**ARMT1 chromosome 6 open reading frame 211, Equus caballus [ENSECAP00000013043]**

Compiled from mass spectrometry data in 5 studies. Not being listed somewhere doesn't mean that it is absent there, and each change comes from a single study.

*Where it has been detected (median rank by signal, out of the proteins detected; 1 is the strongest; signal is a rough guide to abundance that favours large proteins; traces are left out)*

  seminal plasma | #230 of 550 (1 study)
  left ventricle | #860 of 3600 (2 studies, 690 to 1000)
  right ventricle | #1200 of 4600 (1 study)
  right atrium | #1200 of 3900 (2 studies, 1100 to 1300)
  left atrium | #1200 of 3800 (2 studies, 1100 to 1200)
  myofibroblasts | #1500 of 3200 (1 study)
  superficial digital flexor tendon | #3100 of 4600 (1 study)